Med28, Mediator of RNA polymerase II transcription subunit 28, Mus musculus [Q920D3]

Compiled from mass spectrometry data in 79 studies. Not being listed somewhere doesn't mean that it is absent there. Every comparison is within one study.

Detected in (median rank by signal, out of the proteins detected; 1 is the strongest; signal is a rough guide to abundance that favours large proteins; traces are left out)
- Hepa 1-6 cells | rank 550 of 7800 (1 study)
- full-grown oocytes | rank 1800 of 3400 (1 study)
- spinal cord stem cell cultures | rank 2700 of 7700 (1 study)
- small cell lung cancer cells | rank 2300 of 5700 (1 study)
- lung adenocarcinoma cells | rank 2300 of 5500 (1 study)
- immortalized bone marrow-derived macrophages | rank 2200 of 5100 (1 study)
- B16-F10 cells | rank 2900 of 7400 (1 study)
- large intestine | rank 2900 of 7300 (1 study)
- round spermatids | rank 2800 of 6100 (2 studies, 2300 to 3300)
- embryo head | rank 3200 of 7400 (1 study)
- spermatocytes | rank 3300 of 7000 (1 study)
- hematopoietic progenitor cells | rank 3300 of 6600 (1 study)
- liver-recruited macrophages | rank 2800 of 4600 (1 study)
- CD4+ T cells | rank 3400 of 5900 (2 studies, 3000 to 3700)
- blastocyst | rank 2900 of 4200 (1 study)
- BV-2 cells | rank 3800 of 7100 (2 studies, 3300 to 4200)
- Ba/F3 cells | rank 3500 of 5700 (1 study)
- splenic red pulp macrophages | rank 3700 of 6400 (1 study)
- microglia | rank 3700 of 6300 (3 studies, 3500 to 4300)
- bone marrow | rank 3700 of 6200 (1 study)
- peritoneal macrophages | rank 3900 of 6800 (1 study)
- cerebral cortex | rank 4000 of 7000 (1 study)
- pancreatic cancer cells | rank 4000 of 7100 (1 study)
- subcutaneous white adipose tissue | rank 3800 of 6100 (1 study)
- ovary | rank 4300 of 7900 (1 study)
- mast cells | rank 4000 of 6600 (1 study)
- embryonic stem cells | rank 4000 of 6800 (4 studies, 3300 to 4400)
- kidney | rank 3800 of 5900 (1 study)
- CD8+ T cells | rank 4200 of 7100 (4 studies, 3800 to 4800)
- striatum | rank 4400 of 7700 (2 studies, 2700 to 6100)
- gonadal adipose tissue | rank 4100 of 6400 (1 study)
- hepatocytes | rank 3800 of 5800 (2 studies, 2500 to 5200)
- colon epithelial cells | rank 4600 of 7700 (1 study)
- bone marrow inflammatory monocytes | rank 4200 of 6700 (1 study)
- NIH-3T3 cells | rank 4300 of 6800 (1 study)
- spleen | rank 4700 of 8100 (3 studies, 4300 to 6000)
- blood progenitor cells | rank 4800 of 8300 (1 study)
- testis | rank 4500 of 7200 (4 studies, 2900 to 5000)
- posterior presomitic mesoderm | rank 4700 of 7800 (1 study)
- primary myoblasts | rank 4200 of 6000 (1 study)
- embryonic fibroblasts | rank 4600 of 7300 (6 studies, 3500 to 5500)
- N9 microglia | rank 4300 of 6300 (1 study)
- MIN6 cells | rank 4900 of 8300 (1 study)
- spermatogonia | rank 4600 of 7300 (1 study)
- glomerulus | rank 4700 of 7400 (2 studies, 4100 to 5200)
- cytotoxic T cells | rank 4500 of 6600 (3 studies, 3100 to 4700)
- cortical neurons | rank 4700 of 6900 (3 studies, 3800 to 5500)
- lung fibroblasts | rank 4800 of 7100 (1 study)
- anterior presomitic mesoderm | rank 5200 of 7500 (1 study)

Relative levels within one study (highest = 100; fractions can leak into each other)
- brain 100, large intestine 85, bone marrow 79, spleen 69, down to lung 24

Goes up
- B cells purified from lymph nodes of adult C57BL/6 mice | anti-CD40 + IL-4 (40 h) vs naive | quantified only in CD40 + IL-4 (n=3)
- B cells purified from lymph nodes of adult C57BL/6 mice | anti-IgM (40 h) vs naive | quantified only in IgM (n=3)
- B cells purified from lymph nodes of adult C57BL/6 mice | anti-IgM + anti-CD40 (40 h) vs naive | quantified only in IgM + CD40 (n=3)
- B cells purified from lymph nodes of adult C57BL/6 mice | anti-IgM + anti-CD40 + IL-4 (40 h) vs naive | quantified only in IgM + CD40 + IL-4 (n=3)
- B cells purified from lymph nodes of adult C57BL/6 mice | anti-IgM + IL-4 (40 h) vs naive | quantified only in IgM + IL-4 (n=3)
- primary CD4+ T cells from mice transduced with an empty vector | CD3/CD28 activation for 48 h vs non-stimulated, empty vector | 1.6× (n=4)
- mouse E14Tg2a embryonic stem cells | 2iL to serum/LIF for 7 days vs 2iL | quantified only in SL day 7 (n=3)
- intestinal epithelial cells isolated from the colon of mice | wild-type Citrobacter rodentium infection vs uninfected | 1.4× (n=2)
- oocytes isolated from mouse ovaries | postnatal day 15 vs day 10 | 4.3× (n=6)

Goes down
- primary B cells from mouse lymph nodes | MYCi361 vs untreated, both activated | 1.8× (n=3)
- mouse brain endothelial bEnd.3 cells | 5 uM corticosterone (24 h) vs medium control | 1.9× (n=5)
- blastocysts from C57BL/6J female x PWK/PhJ male mice, cultured in vitro from 8-cell embryos vs full-grown oocytes of C57BL/6J female mice | blastocyst vs full-grown oocyte | 2.6× (n=2)
- membrane fraction of bone marrow cells from INR leukemic mice co-cultured with bone marrow endothelial cells | Compound 27 Elovl1 inhibitor (7 days) vs vehicle | 2.5× (n=3)
- immortalized mouse embryonic fibroblasts | Clpp knockout plus Lonp1 knockdown vs control | quantified only in control (n=3)
- J774.2 mouse macrophage cells | Mycobacterium tuberculosis infection (MOI 5, 24 h) vs uninfected | 11× (n=3)
- liver of mice fed a choline-deficient, L-amino acid-defined, high-fat diet | Cideb ASO vs control ASO, both on CDAHFD | 2.1× (n=6)
- liver of male C57BL/6 mice | NPLC0393 vs no NPLC0393, both with CCl4 | 1.3× (n=3)
- mouse macrophages in culture | Neisseria OMVs (50 µg/mL, 24 h) vs PBS | 2.6× (n=3)
- sorted male germ cells from mouse testis | zygotene vs leptotene spermatocytes | 1.8× (n=3)
- splenic B cells from adult C57BL/6J mice | fluvastatin pre-treatment vs none, both LPS + IL-4 in normal medium | 4.6× (n=4)

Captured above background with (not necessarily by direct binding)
- biotin-phenol proximity-labeled streptavidin pull-downs from AAV-infected primary mouse cortical neurons | APEX2-CDK3 proximity labeling vs control AAV | quantified only in APEX2-CDK3 (n=3)